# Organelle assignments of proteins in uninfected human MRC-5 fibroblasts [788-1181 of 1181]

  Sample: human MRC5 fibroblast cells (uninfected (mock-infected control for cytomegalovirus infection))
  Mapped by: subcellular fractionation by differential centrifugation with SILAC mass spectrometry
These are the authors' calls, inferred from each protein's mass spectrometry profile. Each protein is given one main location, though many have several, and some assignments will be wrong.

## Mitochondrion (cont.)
symbol	note
ALDH7A1	
ALDH9A1	UniProt gives cytoplasm and cytosol
APOO	
ARMC10	
ARMCX3	
ASMTL	
ATAD1	
ATAD3A	
ATP5F1A	
ATP5F1B	
ATP5F1C	
ATP5F1D	
ATP5F1E	
ATP5IF1	
ATP5ME	
ATP5MG	
ATP5MK	
ATP5PB	
ATP5PD	
ATP5PF	
ATP5PO	
ATPAF2	
BCAT2	
BCKDHA	
BCKDK	
BCL2L13	
BCS1L	
BPHL	
C1QBP	
C8orf82	
CARD19	
CARS2	
CCDC127	
CCDC51	
CHCHD6	
CISD1	
CKAP5	UniProt gives cytoplasm and cytoskeleton
CLPB	
CLPP	
CLPX	
COA3	
COA4	
COA6	
COQ9	
CORO7	UniProt gives Golgi and cytoplasmic vesicle
COX14	
COX15	
COX20	
COX4I1	
COX5A	
COX5B	
COX6B1	
COX6C	
COX7A1	
COX7A2	
COX7A2L	
COX7C	
CPOX	
CPT1A	
CPT2	
CRAT	
CRYZ	UniProt gives cytoplasm
CS	
CYB5R1	UniProt gives membrane
CYC1	
DAP3	
DARS2	
DBT	
DCXR	UniProt gives membrane
DECR1	
DHX30	
DIABLO	
DLAT	
DLD	
DLST	
DNAJC11	
DNAJC19	
DNAJC30	
DTYMK	
DUT	
EARS2	
ECH1	
ECHS1	
ECI1	
ECI2	
ELAC2	
ENDOG	
ETFB	
ETFDH	
ETHE1	
EXOG	
FAHD1	
FAM136A	
FAM210A	
FAM210B	
FASTKD2	
FASTKD5	
FDX1	
FECH	
FH	
FLAD1	
FUNDC2	
GADD45GIP1	
GATB	
GATC	
GATD3	
GCDH	
GCSH	
GK	
GLRX5	
GLS	
GOT2	
GPD2	
GPX1	
GRHPR	
GRPEL1	
GRPEL2	
GRSF1	
GTPBP10	UniProt gives nucleus and nucleolus
H1-5	UniProt gives nucleus and chromosome
HADH	
HADHA	
HADHB	
HARS2	
HCCS	
HIBCH	
HINT2	
HNRNPM	UniProt gives nucleus and nucleolus
HSD17B10	
HSDL1	
HSDL2	
HSPA9	
HSPE1	
HTRA2	
IARS2	
IDH2	
IDH3A	
IDH3B	
IDH3G	
ISCU	
IVD	
KYAT3	
L2HGDH	
LACTB	
LARS2	
LETM1	
LMNA	UniProt gives nucleus and nucleoplasm
LONP1	
LRPPRC	
LYRM7	
MAIP1	
MARCHF5	
MCCC1	
MCCC2	
MCEE	
MCU	
MDH2	
ME2	
MECR	
MFF	
MFN1	
MFN2	
MGARP	
MGME1	
MGST3	
MICOS13	
MICU1	
MICU2	
MICU3	
MIPEP	
MLYCD	
MPC2	
MPST	
MRPL1	
MRPL11	
MRPL13	
MRPL15	
MRPL16	
MRPL17	
MRPL18	
MRPL19	
MRPL2	
MRPL21	
MRPL23	
MRPL27	
MRPL3	
MRPL30	
MRPL34	
MRPL37	
MRPL38	
MRPL39	
MRPL40	
MRPL41	
MRPL43	
MRPL44	
MRPL45	
MRPL46	
MRPL47	
MRPL48	
MRPL50	
MRPL51	
MRPL53	
MRPL55	
MRPL57	
MRPL58	
MRPL9	
MRPS10	
MRPS11	
MRPS12	
MRPS15	
MRPS16	
MRPS17	
MRPS18A	
MRPS18B	
MRPS2	
MRPS21	
MRPS22	
MRPS23	
MRPS25	
MRPS26	
MRPS27	
MRPS28	
MRPS33	
MRPS34	
MRPS35	
MRPS5	
MRPS7	
MRPS9	
MRRF	
MSRB2	
MT-CO2	
MT-CYB	
MTCH1	
MTCH2	
MTHFD1L	
MTHFD2	
MTIF3	
MTX1	
NADK2	
NDUFA10	
NDUFA11	
NDUFA12	
NDUFA2	
NDUFA4	
NDUFA5	
NDUFA6	
NDUFA8	
NDUFA9	
NDUFAB1	
NDUFAF1	
NDUFAF2	
NDUFAF4	
NDUFB1	
NDUFB10	
NDUFB11	
NDUFB3	
NDUFB4	
NDUFB5	
NDUFB6	
NDUFB7	
NDUFB8	
NDUFB9	
NDUFC1	
NDUFC2-KCTD14	
NDUFS1	
NDUFS2	
NDUFS5	
NDUFS6	
NDUFS8	
NDUFV1	
NDUFV3	
NFU1	
NIPSNAP1	
NIPSNAP2	
NLN	
NME3	
NME4	
NNT	
NSUN4	
NT5C3A	UniProt gives cytoplasm and endoplasmic reticulum
NT5DC2	UniProt gives cytoplasm
NT5DC3	
NUBPL	
OAT	
OXA1L	
OXCT1	
PARL	
PCCA	
PCCB	
PCK2	
PDE12	
PDHA1	
PDHB	
PDHX	
PDK1	
PDP1	
PDPR	
PHB1	
PITRM1	
PLGRKT	UniProt gives cell membrane
PMPCB	
PNKD	
PNPT1	
POLDIP2	
PPIF	
PRDX3	
PRDX5	
PTCD3	
PTGES2	UniProt gives Golgi and cytoplasm
PTRH1	
PXMP4	UniProt gives peroxisome
PYCR1	
PYCR2	
RARS2	
RDH13	
REXO2	
RHOT1	
RHOT2	
RIDA	
RMDN1	UniProt gives cytoplasm and cytoskeleton
RMDN3	
SAMM50	
SARS2	
SCO1	
SCO2	
SDHA	
SDHB	
SFXN1	
SFXN3	
SHMT2	
SIRT3	
SLC25A1	
SLC25A11	
SLC25A12	
SLC25A13	
SLC25A20	
SLC25A22	
SLC25A24	
SLC25A3	
SLC25A4	
SLC25A46	
SLC25A51	
SLC25A6	
SOD2	
SPATA20	UniProt gives secreted
SPG7	
SPRYD4	
SSBP1	
STOML2	
SUCLA2	
SUCLG2	
SUPV3L1	
SURF1	
SYNJ2BP	
TACO1	
TARS2	
TBRG4	
TFAM	
TFB1M	
TFB2M	
TIMM10	
TIMM21	
TIMM44	
TIMM50	
TIMM8A	
TIMM8B	
TIMM9	
TK2	
TMEM11	
TMEM135	
TMEM65	
TOMM22	
TOMM40	
TOMM5	
TOMM70	
TRIAP1	
TRMT10C	
TSFM	
TSPO	
TST	
TTC19	
TUFM	
TXN2	
UQCC2	
UQCR10	
UQCRB	
UQCRFS1	
UQCRH	
UQCRQ	
VDAC2	
VWA8	
XPNPEP3	
YARS2	
YME1L1	